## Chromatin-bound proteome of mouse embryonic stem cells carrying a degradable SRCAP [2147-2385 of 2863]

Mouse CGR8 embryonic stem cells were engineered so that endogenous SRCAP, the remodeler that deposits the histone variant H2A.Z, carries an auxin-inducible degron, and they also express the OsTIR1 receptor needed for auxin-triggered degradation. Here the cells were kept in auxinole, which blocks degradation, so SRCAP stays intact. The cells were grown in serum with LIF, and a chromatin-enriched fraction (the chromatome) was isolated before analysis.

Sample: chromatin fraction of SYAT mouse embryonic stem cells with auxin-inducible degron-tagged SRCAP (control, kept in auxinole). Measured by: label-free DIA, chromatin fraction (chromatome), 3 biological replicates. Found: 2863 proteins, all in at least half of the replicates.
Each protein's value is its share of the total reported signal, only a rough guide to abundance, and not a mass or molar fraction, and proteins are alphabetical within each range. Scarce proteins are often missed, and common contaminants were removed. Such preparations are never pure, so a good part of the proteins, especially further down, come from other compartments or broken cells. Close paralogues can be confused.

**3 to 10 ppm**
Gene,Protein name,Usual location
2410004B18Rik,RIKEN cDNA 2410004B18 gene,
2900026A02Rik,RIKEN cDNA 2900026A02 gene,
Actbl2,Beta-actin-like protein 2,cytoplasm and cytoskeleton
Ahr,Aryl hydrocarbon receptor,cytoplasm and nucleus
Ahsa1,Activator of 90 kDa heat shock protein ATPase homolog 1,cytoplasm and cytosol
Ak6,Adenylate kinase isoenzyme 6,cytoplasm and nucleus
Aldh18a1,Delta-1-pyrroline-5-carboxylate synthase,mitochondrion
Anp32a,Acidic leucine-rich nuclear phosphoprotein 32 family member A,nucleus and cytoplasm
Ap2b1,AP-2 complex subunit beta,cell membrane and membrane
Ap2m1,AP-2 complex subunit mu,cell membrane and membrane
Aptx,Aprataxin,nucleus and nucleoplasm
Arap1,"Arf-GAP with Rho-GAP domain, ANK repeat and PH domain-containing protein 1",cytoplasm and Golgi
Arfgef2,Brefeldin A-inhibited guanine nucleotide-exchange protein 2,cytoplasm and membrane
Arhgef2,Rho guanine nucleotide exchange factor 2,cytoplasm and cytoskeleton
Arhgef7,Rho guanine nucleotide exchange factor 7,cell junction and focal adhesion
Arrb2,Beta-arrestin-2,cytoplasm and nucleus
Ascc3,Activating signal cointegrator 1 complex subunit 3,nucleus and cytoplasm
Ash1l,Histone-lysine N-methyltransferase ASH1L,nucleus and cell junction
Asxl2,Putative Polycomb group protein ASXL2,nucleus
Atl2,Atlastin-2,endoplasmic reticulum
Atp5mf,"ATP synthase F(0) complex subunit f, mitochondrial",mitochondrion
Atxn10,Ataxin-10,cytoplasm and perinuclear region
Bahcc1,BAH and coiled-coil domain-containing protein 1,
Baiap2,BAR/IMD domain-containing adapter protein 2,cytoplasm and membrane
Bcap31,B-cell receptor-associated protein 31,endoplasmic reticulum
Bcr,Breakpoint cluster region protein,postsynaptic density and cell projection
Bub1,Mitotic checkpoint serine/threonine-protein kinase BUB1,nucleus and chromosome
Bzw1,eIF5-mimic protein 2,
Ccdc66,Coiled-coil domain-containing protein 66,cytoplasm and cytoskeleton
Cct3,T-complex protein 1 subunit gamma,cytoplasm
Cenps,Centromere protein S,nucleus and chromosome
Cep41,Centrosomal protein of 41 kDa,cytoplasm and cytoskeleton
Chd3,DNA helicase,
Ckb,Creatine kinase B-type,cytoplasm and cytosol
Clp1,Polyribonucleotide 5'-hydroxyl-kinase Clp1,nucleus
Cnot2,CCR4-NOT transcription complex subunit 2,cytoplasm and nucleus
Coa3,"Cytochrome c oxidase assembly factor 3 homolog, mitochondrial",mitochondrion
Cobl,Protein cordon-bleu,cell membrane and cytoplasm
Cul7,Cullin-7,cytoplasm and cytoskeleton
Cwf19l1,CWF19-like protein 1,
Cxxc5,CXXC-type zinc finger protein 5,nucleus and cytoplasm
Dcaf1,DDB1- and CUL4-associated factor 1,cytoplasm and nucleus
Dcp2,m7GpppN-mRNA hydrolase,cytoplasm and p-body
Dhrs4,Dehydrogenase/reductase SDR family member 4,peroxisome
Dhrs7b,Dehydrogenase/reductase SDR family member 7B,endoplasmic reticulum
Dhx34,Probable ATP-dependent RNA helicase DHX34,
Dip2b,Disco-interacting protein 2 homolog B,cell projection and dendrite
Dnajb1,DnaJ homolog subfamily B member 1,cytoplasm and nucleus
Dock6,Dedicator of cytokinesis protein 6,cytoplasm and perinuclear region
Dsg2,Desmoglein-2,cell membrane and cell junction
Dyrk1a,Dual specificity tyrosine-phosphorylation-regulated kinase 1A,nucleus
Ehd1,EH domain-containing protein 1,recycling endosome membrane and early endosome membrane
Eif1ax,"Eukaryotic translation initiation factor 1A, X-chromosomal",cytoplasm
Elp1,Elongator complex protein 1,cytoplasm and nucleus
Elp3,Elongator complex protein 3,cytoplasm and nucleus
Enpp3,Ectonucleotide pyrophosphatase/phosphodiesterase family member 3,cell membrane and apical cell membrane
Epb41l1,Band 4.1-like protein 1,cytoplasm and cytoskeleton
Epb41l5,Band 4.1-like protein 5,cytoplasm and cell junction
Eps8,Epidermal growth factor receptor kinase substrate 8,cytoplasm and cell cortex
Ercc4,DNA repair endonuclease XPF,nucleus and chromosome
Exoc4,Exocyst complex component 4,midbody and midbody ring
Exoc6b,Exocyst complex component 6B,
Exoc7,Exocyst complex component 7,cytoplasm and cytosol
Fam193a,Protein FAM193A,
Fasn,Fatty acid synthase,cytoplasm and melanosome
Fkbp8,Peptidyl-prolyl cis-trans isomerase FKBP8,mitochondrion
Flnc,Filamin-C,cytoplasm and membrane
Foxi3,Forkhead box protein I3,nucleus
Foxr1,Forkhead box protein R1,nucleus and cytoplasm
Gdf3,Growth/differentiation factor 3,secreted and cytoplasm
Get3,ATPase GET3,cytoplasm and endoplasmic reticulum
Gfm1,"Elongation factor G, mitochondrial",mitochondrion
Git1,ARF GTPase-activating protein GIT1,cytoplasm and presynapse
Gm14139,Predicted gene 14139,
Gm8251,Predicted gene 8251,
Gmps,GMP synthase [glutamine-hydrolyzing],cytoplasm and cytosol
Golga3,Golgin subfamily A member 3,cytoplasm and Golgi
Gpx7,Glutathione peroxidase 7,secreted
Grk6,G protein-coupled receptor kinase 6,membrane
Gtf2e1,General transcription factor IIE subunit 1,nucleus
Gtf2ird1,General transcription factor II-I repeat domain-containing protein 1,nucleus
Gtpbp1,GTP-binding protein 1,cytoplasm
Gyg1,Glycogenin-1,cytoplasm and nucleus
Haus5,HAUS augmin-like complex subunit 5,cytoplasm and cytoskeleton
Hdac6,Protein deacetylase HDAC6,cytoplasm and cytoskeleton
Hmox1,Heme oxygenase 1,endoplasmic reticulum
Hspa1b,Heat shock 70 kDa protein 1B,cytoplasm and cytoskeleton
Hunk,Hormonally up-regulated neu tumor-associated kinase,
Ibtk,Inhibitor of Bruton tyrosine kinase,cytoplasm and membrane
Ide,Insulin-degrading enzyme,cytoplasm and cytosol
Ino80d,INO80 complex subunit D,nucleus
Ints8,Integrator complex subunit 8,nucleus and chromosome
Ipo4,Importin-4,cytoplasm and nucleus
Iqgap3,IQ motif-containing GTPase-activating protein 3,
Jun,Transcription factor Jun,nucleus
Jund,Transcription factor JunD,nucleus
Kat2a,Histone acetyltransferase KAT2A,nucleus and chromosome
Kdm4b,Lysine-specific demethylase 4B,nucleus
Kif21b,Kinesin-like protein KIF21B,cytoplasm and cytoskeleton
Klf9,Krueppel-like factor 9,nucleus
Knl1,Outer kinetochore KNL1 complex subunit KNL1,nucleus and chromosome
Kpna6,Importin subunit alpha-7,cytoplasm
Krt7,"Keratin, type II cytoskeletal 7",
Lemd2,LEM domain-containing protein 2,nucleus and cytoplasm
Lin54,Protein lin-54 homolog,nucleus
Llgl2,LLGL scribble cell polarity complex component 2,cytoplasm
Lmo7,LIM domain only 7,
Lrrfip2,Leucine-rich repeat flightless-interacting protein 2,
Ltn1,E3 ubiquitin-protein ligase listerin,cytoplasm and cytosol
Magi1,"Membrane-associated guanylate kinase, WW and PDZ domain-containing protein 1",cytoplasm and cell membrane
Map1b,Microtubule-associated protein 1B,cytoplasm and cytoskeleton
Map1s,Microtubule-associated protein 1S,nucleus and cytoplasm
Map2k1,Dual specificity mitogen-activated protein kinase kinase 1,cytoplasm and cytoskeleton
Map3k7,Mitogen-activated protein kinase kinase kinase 7,cytoplasm and cell membrane
Map4k3,Mitogen-activated protein kinase kinase kinase kinase 3,
Map7d1,MAP7 domain-containing protein 1,cytoplasm and cytoskeleton
Mbd1,Methyl-CpG-binding domain protein 1,nucleus and chromosome
Mbd2,Methyl-CpG-binding domain protein 2,nucleus and chromosome
Mbd4,Methyl-CpG-binding domain protein 4,nucleus
Mlh1,DNA mismatch repair protein Mlh1,nucleus and chromosome
Mllt6,Myeloid/lymphoid or mixed-lineage leukemia,
Mmgt1,ER membrane protein complex subunit 5,endoplasmic reticulum and Golgi
Mnd1,Meiotic nuclear division protein 1 homolog,nucleus
Mrps35,Small ribosomal subunit protein mS35,mitochondrion
Mrps5,Small ribosomal subunit protein uS5m,mitochondrion
Msantd4,Myb/SANT-like DNA-binding domain-containing protein 4,
Mthfd1,"C-1-tetrahydrofolate synthase, cytoplasmic",cytoplasm
Mycn,N-myc proto-oncogene protein,nucleus
Myo18a,Unconventional myosin-XVIIIa,Golgi and cytoplasm
Myo1e,Unconventional myosin-Ie,cytoplasm and cell junction
Mysm1,Deubiquitinase MYSM1,nucleus and cytoplasm
Nectin2,Nectin-2,cell membrane
Nfyb,Nuclear transcription factor Y subunit beta,nucleus
Niban1,Protein Niban 1,cytoplasm and membrane
Nmd3,60S ribosomal export protein NMD3,cytoplasm and nucleus
Nova2,RNA-binding protein Nova-2,nucleus
Nudcd2,NudC domain-containing protein 2,chromosome and centromere
Ogdh,2-oxoglutarate dehydrogenase complex component E1,mitochondrion and nucleus
Parg,Poly(ADP-ribose) glycohydrolase,nucleus
Parvb,Beta-parvin,cell junction and focal adhesion
Patz1,POZ (BTB) and AT hook-containing zinc finger 1,nucleus
Pbx2,Pre-B-cell leukemia transcription factor 2,nucleus
Pdcd2,Programmed cell death protein 2,nucleus
Pdcd7,Programmed cell death protein 7,nucleus
Pdhb,"Pyruvate dehydrogenase E1 component subunit beta, mitochondrial",mitochondrion
Pdia6,Protein disulfide-isomerase A6,endoplasmic reticulum and cell membrane
Pdzd4,PDZ domain-containing protein 4,cytoplasm and cell cortex
Phax,Phosphorylated adapter RNA export protein,nucleus and nucleoplasm
Phf21a,PHD finger protein 21A,nucleus
Pik3r4,Phosphoinositide 3-kinase regulatory subunit 4,late endosome and cytoplasmic vesicle
Pisd,"Phosphatidylserine decarboxylase proenzyme, mitochondrial",mitochondrion and cytoplasm
Plcb4,"1-phosphatidylinositol 4,5-bisphosphate phosphodiesterase",
Plekha5,"Pleckstrin homology domain-containing, family A member 5",
Pmm1,Phosphomannomutase 1,cytoplasm
Polr1h,DNA-directed RNA polymerase I subunit RPA12,nucleus and nucleolus
Polr2i,DNA-directed RNA polymerase II subunit RPB9,nucleus and nucleolus
Polr3c,DNA-directed RNA polymerase III subunit RPC3,nucleus
Polr3k,DNA-directed RNA polymerase III subunit RPC10,nucleus
Ppip5k2,Inositol hexakisphosphate and diphosphoinositol-pentakisphosphate kinase 2,cytoplasm and cytosol
Ppp1r8,Nuclear inhibitor of protein phosphatase 1,nucleus
Ppp2r1b,Serine/threonine-protein phosphatase 2A 65 kDa regulatory subunit A beta isoform,
Ppp2r5d,Serine/threonine-protein phosphatase 2A 56 kDa regulatory subunit,
Preb,Guanine nucleotide-exchange factor SEC12,endoplasmic reticulum and nucleus
Prkdc,DNA-dependent protein kinase catalytic subunit,nucleus and nucleolus
Prmt1,Protein arginine N-methyltransferase 1,nucleus and nucleoplasm
Proser1,Proline and serine-rich protein 1,
Psmc3,26S proteasome regulatory subunit 6A,cytoplasm and nucleus
Pura,Transcriptional activator protein Pur-alpha,nucleus
Rab1b,Ras-related protein Rab-1B,cytoplasm and membrane
Ranbp1,Ran-specific GTPase-activating protein,
Rbm12,RNA-binding protein 12,nucleus
Rbm12b2,RNA-binding protein 12B-B,
Recql5,ATP-dependent DNA helicase Q5,nucleus and nucleoplasm
Rfc4,Replication factor C subunit 4,nucleus
Rfx5,DNA-binding protein Rfx5,nucleus
Rlim,E3 ubiquitin-protein ligase RLIM,nucleus
Rnf213,E3 ubiquitin-protein ligase RNF213,cytoplasm and cytosol
Rnf6,E3 ubiquitin-protein ligase RNF6,nucleus and cytoplasm
Rplp2,Large ribosomal subunit protein P2,
Rtf2,Replication termination factor 2,chromosome
Rxrb,Retinoic acid receptor RXR-beta,nucleus and cytoplasm
Sash1,SAM and SH3 domain-containing protein 1,cytoplasm
Scfd1,Sec1 family domain-containing protein 1,cytoplasm and endoplasmic reticulum
Sec63,Translocation protein SEC63 homolog,endoplasmic reticulum
Setdb2,Histone-lysine N-methyltransferase SETDB2,nucleus and chromosome
Shprh,E3 ubiquitin-protein ligase SHPRH,
Simc1,SUMO-interacting motif-containing protein 1,nucleus and pml body
Slain2,SLAIN motif-containing protein 2,cytoplasm and cytoskeleton
Slbp,Histone RNA hairpin-binding protein,cytoplasm and nucleus
Slc25a13,"Electrogenic aspartate/glutamate antiporter SLC25A13, mitochondrial",mitochondrion
Slx4,Structure-specific endonuclease subunit SLX4,nucleus
Smg6,Telomerase-binding protein EST1A,nucleus and nucleolus
Snrpd1,Small nuclear ribonucleoprotein Sm D1,cytoplasm and cytosol
Spag7,Sperm-associated antigen 7,nucleus
Spcs2,Signal peptidase complex subunit 2,endoplasmic reticulum
Spindoc,Spindlin interactor and repressor of chromatin-binding protein,nucleus and chromosome
Stoml2,"Stomatin-like protein 2, mitochondrial",cell membrane and mitochondrion
Suclg1,"Succinate--CoA ligase [ADP/GDP-forming] subunit alpha, mitochondrial",mitochondrion
Suclg2,"Succinate--CoA ligase [GDP-forming] subunit beta, mitochondrial",mitochondrion
Sugt1,Protein SGT1 homolog,cytoplasm and nucleus
Supv3l1,"ATP-dependent RNA helicase SUPV3L1, mitochondrial",nucleus and mitochondrion
Tacc2,Transforming acidic coiled-coil-containing protein 2,cytoplasm and nucleus
Taf11,Transcription initiation factor TFIID subunit 11,nucleus
Taf7,Transcription initiation factor TFIID subunit 7,nucleus
Tbl1x,F-box-like/WD repeat-containing protein TBL1X,nucleus
Tdp1,Tyrosyl-DNA phosphodiesterase 1,nucleus and cytoplasm
Tead4,Transcriptional enhancer factor TEF-3,nucleus
Tfdp1,Transcription factor Dp-1,nucleus and cytoplasm
Thoc7,THO complex subunit 7 homolog,cytoplasm and nucleus
Tkfc,Triokinase/FMN cyclase,
Tln1,Talin-1,cell projection and ruffle membrane
Tmtc3,Protein O-mannosyl-transferase TMTC3,membrane and endoplasmic reticulum
Tnip1,TNFAIP3-interacting protein 1,cytoplasm and nucleus
Tnrc18,Trinucleotide repeat-containing gene 18 protein,
Tnrc6b,Trinucleotide repeat-containing gene 6B protein,cytoplasm and p-body
Tns3,Tensin-3,cell junction and focal adhesion
Trh,Pro-thyrotropin-releasing hormone,secreted
Trmt112,Multifunctional methyltransferase subunit TRM112-like protein,nucleus and nucleoplasm
Txlng,Gamma-taxilin,nucleus and cytoplasm
Tyw1,S-adenosyl-L-methionine-dependent tRNA 4-demethylwyosine synthase TYW1,
Uhrf2,E3 ubiquitin-protein ligase UHRF2,nucleus and chromosome
Uqcrc1,"Cytochrome b-c1 complex subunit 1, mitochondrial",mitochondrion
Usp21,Ubiquitin carboxyl-terminal hydrolase 21,cytoplasm and nucleus
Usp54,Ubiquitin carboxyl-terminal hydrolase 54,
Utrn,Utrophin,
Vcl,Vinculin,cell membrane and cell junction
Vrk3,Serine/threonine-protein kinase VRK3,nucleus and cytoplasm
Wasl,Actin nucleation-promoting factor WASL,cytoplasm and cytoskeleton
Wdr55,WD repeat-containing protein 55,nucleus and nucleolus
Wrn,Bifunctional 3'-5' exonuclease/ATP-dependent helicase WRN,nucleus and nucleolus
Xrcc5,X-ray repair cross-complementing protein 5,nucleus and nucleolus
Yap1,Transcriptional coactivator YAP1,cytoplasm and nucleus
Zc3hav1,Zinc finger CCCH-type antiviral protein 1,cytoplasm and nucleus
Zfp7,Zinc finger protein 7,
Zfp976,Zinc finger protein 976,
Zkscan3,Zinc finger protein with KRAB and SCAN domains 3,nucleus and cytoplasm
Znf568,Zinc finger protein 568,nucleus
Znf691,Zinc finger protein 691,nucleus
Zswim3,Zinc finger SWIM domain-containing protein 3,